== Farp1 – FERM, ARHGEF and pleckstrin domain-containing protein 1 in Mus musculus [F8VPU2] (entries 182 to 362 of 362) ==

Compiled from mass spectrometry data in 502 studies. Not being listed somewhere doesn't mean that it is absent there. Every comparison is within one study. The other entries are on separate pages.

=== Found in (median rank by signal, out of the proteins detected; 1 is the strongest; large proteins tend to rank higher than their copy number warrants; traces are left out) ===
* blastocyst | no. 3400 of 5200 (2 studies, 2900 to 4000)
* MII oocytes | no. 3500 of 5200 (2 studies, 3400 to 3600)
* CGR8 cells | no. 3800 of 6000 (1 study)
* subcutaneous white adipose tissue | no. 3900 of 6100 (3 studies, 3700 to 4000)
* gonadal white adipocytes | no. 4400 of 7600 (1 study)
* bEnd.3 cells | no. 3700 of 5600 (1 study)
* spleen | no. 4600 of 7900 (6 studies, 2100 to 5800)
* E0771 cells | no. 4000 of 6000 (1 study)
* BV-2 cells | no. 4200 of 6200 (3 studies, 3000 to 5400)
* MutuDC cells | no. 4400 of 6400 (1 study)
* thymus | no. 4900 of 7900 (2 studies, 4800 to 5100)
* testis | no. 5600 of 9600 (2 studies, 5400 to 5700)

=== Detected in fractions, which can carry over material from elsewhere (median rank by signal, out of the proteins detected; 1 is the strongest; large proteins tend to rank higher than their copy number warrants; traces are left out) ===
* 4T1 cells, small extracellular vesicles | no. 110 of 3300 (2 studies, 110 to 120)
* E0771 LM2 cells, plasma membrane | no. 140 of 3300 (1 study)
* dermal microvascular endothelial cells, extracellular vesicles | no. 180 of 3300 (1 study)
* K7M2 cells, extracellular vesicles | no. 120 of 700 (1 study)
* brain, membranes | no. 290 of 3900 (3 studies, 240 to 770)
* mouse embryonic fibroblasts, extracellular vesicles | no. 92 of 380 (1 study)
* hippocampus, synaptic membranes | no. 290 of 2900 (1 study)
* 4T1 cells, big extracellular vesicles | no. 160 of 620 (1 study)
* embryonic fibroblasts, chromatin gradient fraction 5 | no. 160 of 570 (1 study)
* cerebral cortex, synaptoneurosomes | no. 620 of 8600 (1 study)
* embryonic fibroblasts, membranes | no. 460 of 3700 (1 study)
* cultured cancer cell lines, extracellular vesicles | no. 280 of 1400 (1 study)
* spinal cord, insoluble fraction | no. 490 of 3800 (1 study)
* cerebellum, synaptic membranes | no. 500 of 3000 (1 study)
* C2C12 cells, nucleus | no. 710 of 5800 (1 study)
* SCLC cells, extracellular vesicles | no. 450 of 2300 (1 study)
* forebrain, integral membranes | no. 420 of 1900 (1 study)
* lung, nuclear extract | no. 840 of 7400 (1 study)
* prefrontal cortex, synaptic membranes | no. 560 of 3100 (1 study)
* cerebral cortex, synaptosomes | no. 810 of 6400 (2 studies, 600 to 1000)
* pancreas, soluble fraction | no. 650 of 4000 (1 study)
* brain, synaptic vesicles | no. 590 of 3100 (1 study)
* primary myoblasts, cytoplasm | no. 690 of 3800 (1 study)
* brain, synaptoneurosomes | no. 730 of 4300 (1 study)
* liver, extracellular matrix | no. 600 of 2800 (1 study)
* cortical neuron soma, soma | no. 890 of 5800 (1 study)
* hippocampus, FACS-sorted mossy fiber synaptosomes | no. 610 of 2400 (1 study)
* hippocampus, synaptosomes | no. 890 of 4900 (4 studies, 540 to 1100)
* cortical neurons, membranes | no. 560 of 1900 (1 study)
* cortical neuron neurites, neurites | no. 940 of 4500 (1 study)
* C2C12 cells, cytoplasm | no. 1200 of 6900 (1 study)
* frontal cortex, synaptosomes | no. 800 of 3000 (1 study)
* iKras PDAC cells, RNA-bound proteins (OOPS interface) | no. 770 of 2600 (1 study)
* 9091 pancreatic cancer cells, culture medium | no. 820 of 2700 (1 study)
* inferior colliculus, synaptosome-enriched P2 fraction | no. 1100 of 4700 (1 study)
* cerebral cortex, cytosol | no. 1500 of 8200 (1 study)
* brain, extracellular vesicles | no. 1000 of 3700 (1 study)
* hippocampus, cytosol | no. 1800 of 7800 (1 study)
* striatum, synaptosomes | no. 2100 of 7800 (1 study)
* kidney, nuclear extract | no. 2000 of 7200 (1 study)
* liver, nuclear extract | no. 1900 of 6500 (1 study)
* brain microvessels, microvascular fragments | no. 2600 of 9100 (1 study)

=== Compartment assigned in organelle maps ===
* plasma membrane | cortical neurons, primary neurons

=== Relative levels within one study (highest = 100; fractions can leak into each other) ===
* mesangial cells 100, podocytes 55, glomerular endothelial cells 8
* brain 100, kidney 63, liver 48
* brain 100, lung 92, large intestine 55, stomach 44, down to bone marrow 11
* dorsal spinal cord 100, sciatic nerve 52, dorsal root ganglion 43, paw skin 28
* fractions of neural stem cells: nucleus 100, whole 49, cytosol 30
* fractions of 4T1 cells: small extracellular vesicles 100, motile vesicles 23, blebbisomes 14, large extracellular vesicles 14, down to 2800 g pellet 3

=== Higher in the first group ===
* Compound 27 Elovl1 inhibitor (7 days) vs vehicle [membrane fraction of bone marrow cells from INR leukemic mice co-cultured with bone marrow endothelial cells]: 1.6x (n=3)
* Igf2 GGCT motif deletion vs wild type [C2C12 mouse myoblast cell lysates]: 1.5x
* sorafenib vs DMSO [C2C12 mouse myotubes]: 1.6x (n=3)
* CD3/CD28 activation for 24 h vs non-stimulated, empty vector [primary CD4+ T cells from mice transduced with an empty vector]: 2.4x (n=4)
* CD3/CD28 activation for 48 h vs non-stimulated, empty vector [primary CD4+ T cells from mice transduced with an empty vector]: 2.7x (n=4)
* Dot1l knockout vs wild type [mouse CD8 T cells activated and expanded in culture for 8 days]: 1.9x (n=4)
* lysolecithin lesion at 7 dpi vs no injection [corpus callosum of mice]: 1.9x (n=4)
* lysolecithin lesion at 14 dpi vs no injection [corpus callosum of mice]: 2x (n=5)
* glutamate (30 min) vs untreated [cultured primary cortical neurons from mouse embryos (DIV7)]: 1.5x (n=3)
* 72 h of epiblast-like cell induction vs untreated [mouse embryonic stem cells (E14TG2a) differentiated towards epiblast-like cells]: 2.3x (n=4)
* 72 h vs 0 h [mouse embryonic stem cell-derived gastruloids]: 1.7x (n=3)
* 96 h vs 0 h [mouse embryonic stem cell-derived gastruloids]: 2.7x (n=3)
* 120 h vs 0 h [mouse embryonic stem cell-derived gastruloids]: 1.9x (n=3)
* Rbm20 P635L knock-in vs wild type [NP-40 soluble fraction of left ventricles of 14-17 week old mice]: 1.7x (n=6)
* Rbm20 R636Q knock-in vs wild type [NP-40 soluble fraction of left ventricles of 14-17 week old mice]: 1.8x (n=6)
* unilateral ureteral obstruction vs sham operation [kidney of adult mice]: 2.1x (n=5)
* Pkd1nl/nl vs wild type [extracted fraction of kidneys from mice]: 4.5x (n=4)
* late 1-cell embryo vs MII oocyte [mouse oocytes and preimplantation embryos]: 1.5x (n=3)
* 8F mini-oocytes (day 21) vs in vivo fully grown oocytes [oocyte-like cells (mini-oocytes) induced in culture from mouse embryonic stem cells vs fully grown oocytes collected from ovaries of mice]: 1.8x (n=3)
* E15.5 vs E14 [neocortex lysate of CD-1 mice]: 1.7x (n=3)
* P0 vs E17 [neocortex lysate of CD-1 mice]: 1.7x (n=3)
* E17 vs E15.5 [polysome fraction from neocortex of CD-1 mice]: 1.5x (n=3)
* valinomycin vs vehicle [mouse NIH-3T3 fibroblasts]: 1.5x (n=3)
* postnatal day 5 vs day 2 [oocytes isolated from mouse ovaries]: 2.5x (n=6)
* ERK inhibitor (24 h) vs DMSO [primary myoblasts isolated from mouse gastrocnemius muscle and expanded in culture]: 1.6x (n=3)
* high-fat diet, L-NAME and chronic hypoxia vs standard chow diet [right ventricle of adult mice]: 1.8x (n=4)
* zygotene vs leptotene spermatocytes [sorted male germ cells from mouse testis]: quantified only in Zygotene (n=3)
* glutamatergic neuron-specific Fbxo7 knockout vs wild type [synaptic membrane fraction from striatum of mice]: 1.6x (n=3)
* hypoxia vs normoxia, wild type [murine T cells]: 1.7x (n=4)

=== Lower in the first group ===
* trametinib plus nintedanib (3 days) vs untreated [secreted proteins in concentrated culture supernatant of mouse 9091 pancreatic cancer cells]: 1.7x (n=3)
* GATA-2 -77 enhancer mutant vs wild type [FACS-sorted blood progenitor cells from mice]: 3x (n=3)
* 4 weeks vs 1 week of age [brain of C57BL/6J mice]: 1.7x (n=9)
* high-fat diet vs normal chow diet [interscapular brown adipose tissue of mice]: 1.5x (n=4)
* wild-type C. rodentium-attached cells (6 dpi) vs uninfected [EpCAM+ colonic epithelial cells sorted from distal colon of C57BL/6 mice]: 1.7x (n=3)
* CRM12 C. rodentium-attached cells (6 dpi) vs uninfected [EpCAM+ colonic epithelial cells sorted from distal colon of C57BL/6 mice]: 1.5x (n=3)
* C. rodentium-attached vs non-attached cells, wild-type infection at 6 dpi [EpCAM+ colonic epithelial cells sorted from distal colon of C57BL/6 mice]: 1.4x (n=3)
* day 3 vs day 0 of reprogramming, wild-type [mouse embryonic fibroblasts and early iPSC colonies during reprogramming with Yamanaka factors]: 1.5x (n=3)
* catalytic-mutant LSD1 (A540E/K662A) rescue vs Lsd1 knockout [mouse CCE embryonic stem cells]: 1.3x (n=4)
* medium from Atg7 knockout adipocytes vs medium from wild type adipocytes, both on high-fat diet [medium conditioned for 24 h by gonadal white adipose tissue adipocytes from high-fat-diet-fed mice]: 1.5x (n=4)
* wild-type Citrobacter rodentium infection vs uninfected [intestinal epithelial cells isolated from the colon of mice]: 1.3x (n=2)
* differentiated enterocyte-like state (Wnt inhibition with IWP-2) vs crypt-like state (Wnt stimulation with CHIR99021) [mini-gut organoids grown from mouse Lgr5+ intestinal stem cells in Matrigel]: 2.2x (n=3)
* differentiated (Wnt inhibition, IWP-2) vs crypt-like (Wnt stimulation, CHIR99021) [mini-gut organoids grown in Matrigel from mouse Lgr5+ intestinal stem cells]: 2.2x (n=3)
* Apc/Smad4 intestinal cancer cachexia vs wild-type littermates, females [liver of C57BL/6N-background mice]: 1.3x (n=2)
* IMT vs vehicle, both on a chow diet [ultrapure mitochondria isolated from liver of adult male C57BL/6N mice on a chow diet]: 1.9x (n=3)
* imiquimod with vehicle gel vs vehicle gel only [back skin of adult mice]: 2.7x (n=6)
* early pachytene vs zygotene spermatocytes [sorted male germ cells from mouse testis]: 1.6x (n=3)

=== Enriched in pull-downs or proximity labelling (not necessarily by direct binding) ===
* astrocyte TurboID pull-down vs tdTomato control pull-down, both PBS-injected [streptavidin pull-downs of biotinylated proteins from cortex of adult mice with astrocyte-specific AAV expression]: 2.8x (n=3)
* astrocyte TurboID endfoot pull-down vs tdTomato control pull-down, both PBS-injected [streptavidin pull-downs of biotinylated proteins from isolated cortical blood vessels of adult mice with astrocyte-specific AAV expression]: 7.2x (n=3)
* astrocyte TurboID endfoot pull-down vs tdTomato control pull-down, both LPS-injected [streptavidin pull-downs of biotinylated proteins from isolated cortical blood vessels of adult mice with astrocyte-specific AAV expression]: quantified only in TurboID LPS (n=3)
* PKA phospho-substrate antibody pull-down vs IgG control [anti-PKA phospho-substrate (RRXS/T) pull-downs from wild-type mouse brain]: quantified only in PKA substrate IP (n=4)
* anti-MYT1L pull-down vs IgG control, in wild-type mice [immunoprecipitates from brain hemispheres of newborn (P0) mice]: 3.8x (n=3)
* BMAL1 pull-down vs IgG control, ZT7 [chromatin immunoprecipitates from formaldehyde-crosslinked liver of C57BL/6N mice]: 2.8x (n=4)
* BMAL1 pull-down vs IgG control, ZT4 [chromatin immunoprecipitates from formaldehyde-crosslinked lung of C57BL/6N mice]: 2.8x (n=3)
* BMAL1 pull-down vs IgG control, ZT7 [chromatin immunoprecipitates from formaldehyde-crosslinked lung of C57BL/6N mice]: 2.3x (n=3)
* anti-α1 IP vs anti-Gria2/3 control IP [immunoprecipitates from mouse olfactory bulb extract]: 2.1x (n=4)

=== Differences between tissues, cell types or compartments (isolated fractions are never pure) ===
* MoVes vs small EVs [extracellular vesicles from mouse 4T1 breast cancer cells]: 3.9x lower (n=3)
* brain capillary fraction vs whole brain lysate [Mus musculus]: 2.7x lower (n=4)
* cerebellum vs hippocampus, males [Mus musculus synaptic membranes]: 1.7x lower (n=4)
* GFP-positive interneurons vs GFP-negative cells, both sham [Mus musculus]: 2.1x lower (n=6)
* cTECs vs mTECs [Mus musculus]: 1.3x higher (n=3)
* dorsal spinal cord vs dorsal root ganglia [Mus musculus]: 2.4x higher (n=6)
* kidney vs brain [Mus musculus]: 1.6x lower (n=2)
* Lgr5-high cells vs Lgr5-low cells [Mus musculus]: 1.6x higher (n=12)
* liver vs brain [Mus musculus]: 1.6x lower (n=2)
* liver vs brain [Mus musculus]: 2.1x lower (n=2)
* lung vs liver, ZT7 [Mus musculus nuclear extract]: 1.8x higher (n=3)
* lung vs liver, ZT10 [Mus musculus nuclear extract]: 3.4x higher (n=3)
* mesangial cells vs endothelial cells [Mus musculus]: 12x higher (n=5)
* nucleus vs whole cell input [mouse neural stem cells]: 2x higher (n=4)
* nucleus vs cytosol [mouse neural stem cells]: 2.9x higher (n=4)
* podocytes vs endothelial cells [Mus musculus]: 6.5x higher (n=5)
* TIS vs parental cell lysate [Mus musculus T-cell blasts]: quantified only in CD8 TIS (n=3)

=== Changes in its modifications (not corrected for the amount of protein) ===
* S1041 phosphorylation (F8VPU2): norepinephrine (30 min) vs untreated [isolated pancreatic islets of mice]: 1.6x lower (n=3)
* S20 phosphorylation (F8VPU2): HBSS starvation (1 h) vs fed DMEM, in ULK1-re-expressing cells [ULK1/ULK2 double knockout mouse embryonic fibroblasts]: 1.7x higher (n=5)
* S336 phosphorylation (F8VPU2): HBSS starvation (1 h) vs fed DMEM, in ULK1-re-expressing cells [ULK1/ULK2 double knockout mouse embryonic fibroblasts]: 2x lower (n=5)
* S336+S340 phosphorylation (F8VPU2): TrkC D240A;D242A knock-in vs wild type [cortex of 4-6 week-old mice]: 1.5x higher (n=4)
* S340 phosphorylation (F8VPU2): HBSS starvation (1 h) vs fed DMEM, in ULK1-re-expressing cells [ULK1/ULK2 double knockout mouse embryonic fibroblasts]: 2.6x lower (n=5)
* S373 phosphorylation (F8VPU2): chronic insulin vs untreated, both insulin-stimulated [mouse 3T3-L1 adipocytes differentiated in culture]: 2.1x lower (n=4)
* S373 phosphorylation (F8VPU2): 450 mOsm/l medium vs 350 mOsm/l control, both at 37 °C [quiescent primary lung fibroblasts from mice, grown to confluence in culture]: 1.3x higher (n=2)
* S373 phosphorylation (F8VPU2): day 3 vs day 1 after plating, Erk1 R84H [mouse NIH3T3 cell clones stably expressing human Erk1]: 8.8x lower (n=3)
* S373 phosphorylation (F8VPU2): BVD-523 vs no inhibitor, Erk1 R84S, day 3 [mouse NIH3T3 cell clones stably expressing human Erk1]: 5.2x lower (n=3)
* S403 phosphorylation (F8VPU2): 32 °C vs 37 °C, both in 350 mOsm/l medium [quiescent primary lung fibroblasts from mice, grown to confluence in culture]: 1.5x higher (n=2)
* S403 phosphorylation (F8VPU2): full-length Fgfr2 overexpression vs GFP [mouse NMuMG mammary epithelial cells stably expressing the indicated construct]: 1.6x higher (n=4)
* S403 phosphorylation (F8VPU2): Fgfr2 lacking exon 18 overexpression vs GFP [mouse NMuMG mammary epithelial cells stably expressing the indicated construct]: 1.7x higher (n=4)
* S427 phosphorylation (F8VPU2): chronic insulin vs untreated, both insulin-stimulated [mouse 3T3-L1 adipocytes differentiated in culture]: 1.6x lower (n=4)
* S427 phosphorylation (F8VPU2): dexamethasone vs untreated, both insulin-stimulated [mouse 3T3-L1 adipocytes differentiated in culture]: 1.9x lower (n=4)
* S427 phosphorylation (F8VPU2): dexamethasone vs untreated, both unstimulated [mouse 3T3-L1 adipocytes differentiated in culture]: 3.7x lower (n=4)
* S427 phosphorylation (UID28901): 1 Gy X-rays vs unirradiated, 4 h after irradiation [mouse IB10 embryonic stem cells]: 1.8x lower (n=6)
* S427 phosphorylation (F8VPU2): long-acting glucagon analogue vs vehicle, chow diet [liver of mice]: 2.7x lower (n=4)
* S427 phosphorylation (F8VPU2): 32 °C vs 37 °C, both in 350 mOsm/l medium [quiescent primary lung fibroblasts from mice, grown to confluence in culture]: 1.4x higher (n=2)
* S427 phosphorylation (F8VPU2): compound 258 (2 h) vs vehicle (2 h) [muscle bundles of mice]: 1.7x lower (n=5)
* S427 phosphorylation (F8VPU2): full-length Fgfr2 overexpression vs GFP [mouse NMuMG mammary epithelial cells stably expressing the indicated construct]: 1.7x higher (n=4)
* S427 phosphorylation (F8VPU2): Fgfr2 lacking exon 18 overexpression vs GFP [mouse NMuMG mammary epithelial cells stably expressing the indicated construct]: 1.5x higher (n=4)
* S427 and/or S433 phosphorylation (F8VPU2): P301S (PS19) tauopathy model vs wild type [brain (anterior left hemisphere) of mice]: 1.7x higher (n=4)
* S433 phosphorylation (F8VPU2): high KCl (56 mM, 5 min) vs low KCl (5.6 mM, 5 min) [cultured hippocampal neurons from mouse embryos (DIV21)]: 1.6x lower (n=4)
* S433 phosphorylation (F8VPU2): Fgfr2 lacking exon 18 overexpression vs GFP [mouse NMuMG mammary epithelial cells stably expressing the indicated construct]: 2.8x higher (n=4)
* S433 phosphorylation (F8VPU2): Fgfr2 lacking exon 18 vs full-length Fgfr2 [mouse NMuMG mammary epithelial cells stably expressing the indicated construct]: 1.6x higher (n=4)
* S512 phosphorylation (F8VPU2): day 3 vs day 1 after plating, wild-type Erk1 [mouse NIH3T3 cell clones stably expressing human Erk1]: 2x lower (n=3)
* S516 phosphorylation (F8VPU2): high KCl (56 mM, 5 min) vs low KCl (5.6 mM, 5 min) [cultured hippocampal neurons from mouse embryos (DIV21)]: 1.3x lower (n=4)
* S874 phosphorylation (F8VPU2): dexamethasone vs untreated, both unstimulated [mouse 3T3-L1 adipocytes differentiated in culture]: 1.6x lower (n=4)
* S875 phosphorylation (F8VPU2): BCNU and auranofin (2 h) vs untreated, both stimulated with insulin [3T3-L1 adipocytes differentiated in culture from fibroblasts]: 1.7x lower (n=4)
* S875 phosphorylation (F8VPU2): insulin stimulation vs no insulin, both untreated [3T3-L1 adipocytes differentiated in culture from fibroblasts]: 1.9x higher (n=4)
* S875 phosphorylation (F8VPU2): insulin (100 nM, 10 min) vs no insulin, in TNF-treated cells [mouse 3T3-L1 adipocytes differentiated in culture]: 4x higher (n=4)
* S875 phosphorylation (F8VPU2): HBSS starvation (1 h) vs fed DMEM, in ULK1-re-expressing cells [ULK1/ULK2 double knockout mouse embryonic fibroblasts]: 2.8x lower (n=5)
* S881 phosphorylation (F8VPU2): 32 °C vs 37 °C, both in 350 mOsm/l medium [quiescent primary lung fibroblasts from mice, grown to confluence in culture]: 2.1x higher (n=2)
* S892 phosphorylation (F8VPU2): BCNU and auranofin (2 h) vs untreated, both without insulin [3T3-L1 adipocytes differentiated in culture from fibroblasts]: 1.7x lower (n=4)
* S892 phosphorylation (F8VPU2): dexamethasone vs untreated, both insulin-stimulated [mouse 3T3-L1 adipocytes differentiated in culture]: 1.8x lower (n=4)
* S892 phosphorylation (F8VPU2): dexamethasone vs untreated, both unstimulated [mouse 3T3-L1 adipocytes differentiated in culture]: 2x lower (n=4)
* S892 phosphorylation (F8VPU2): 72 h of epiblast-like cell induction vs untreated [mouse embryonic stem cells (E14TG2a) differentiated towards epiblast-like cells]: 2.5x higher (n=4)
* S892 phosphorylation (F8VPU2): 450 mOsm/l medium vs 350 mOsm/l control, both at 37 °C [quiescent primary lung fibroblasts from mice, grown to confluence in culture]: 1.3x higher (n=2)
* S892 phosphorylation (F8VPU2): Fgfr2 lacking exon 18 vs full-length Fgfr2 [mouse NMuMG mammary epithelial cells stably expressing the indicated construct]: 1.8x lower (n=4)
* S899 phosphorylation (F8VPU2): insulin (100 nM, 10 min) vs no insulin, in MPQ-treated cells [mouse 3T3-L1 adipocytes differentiated in culture]: 2.2x higher (n=4)
* T24 phosphorylation (F8VPU2): long-acting glucagon analogue vs vehicle, chow diet [liver of mice]: 1.6x higher (n=4)
* T24 phosphorylation (F8VPU2): day 3 vs day 1 after plating, Erk1 R84H [mouse NIH3T3 cell clones stably expressing human Erk1]: 2.4x lower (n=3)
* T24 phosphorylation (F8VPU2): norepinephrine (30 min) vs untreated [isolated pancreatic islets of mice]: 1.8x lower (n=3)
* T34 phosphorylation (F8VPU2): high KCl (56 mM, 5 min) vs low KCl (5.6 mM, 5 min) [cultured hippocampal neurons from mouse embryos (DIV21)]: 1.5x lower (n=4)
* T527 phosphorylation (F8VPU2): TrkC D240A;D242A knock-in vs wild type [cortex of 4-6 week-old mice]: 1.6x lower (n=4)
* T527 phosphorylation (F8VPU2): HBSS starvation (1 h) vs fed DMEM, in ULK1-re-expressing cells [ULK1/ULK2 double knockout mouse embryonic fibroblasts]: 1.6x lower (n=5)
* T9 phosphorylation (F8VPU2): high KCl (56 mM, 5 min) vs low KCl (5.6 mM, 5 min) [cultured hippocampal neurons from mouse embryos (DIV21)]: 2.5x lower (n=4)
* T9 phosphorylation (F8VPU2): pilocarpine-induced status epilepticus vs mock treatment, both 4 h after, diazepam given to both [hippocampus of adult male C57BL/6N mice]: 1.6x lower (n=4)